Title: FTB, Protein farnesyltransferase subunit beta, Arabidopsis thaliana

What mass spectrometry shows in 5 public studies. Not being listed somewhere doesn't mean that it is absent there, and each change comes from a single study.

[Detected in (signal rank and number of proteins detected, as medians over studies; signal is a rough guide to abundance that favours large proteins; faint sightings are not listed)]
root	no. 3300 of 6600 (3 studies, 3000 to 5200)

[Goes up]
snap33-1 mutant vs wild type, in 12-day-old Arabidopsis thaliana seedlings: 2.6-fold (n=3)
nitrogen starvation vs control with nitrogen, in Arabidopsis thaliana Col-0 plants: 1.6-fold (n=4)
carbon starvation vs control with carbon, in atg5 knockout, in Arabidopsis thaliana plants: quantified only in atg5 carbon starvation (n=4)
nitrogen starvation vs control with nitrogen, in atg5 knockout, in Arabidopsis thaliana plants: 1.8-fold (n=4)
nitrogen starvation vs control with nitrogen, in atg7 knockout, in Arabidopsis thaliana plants: 1.6-fold (n=4); this study has 2 more such comparisons

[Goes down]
carbon starvation vs control with carbon, in Arabidopsis thaliana Col-0 plants: 1.9-fold (n=4)
carbon starvation vs control with carbon, in atg7 knockout, in Arabidopsis thaliana plants: 1.8-fold (n=4)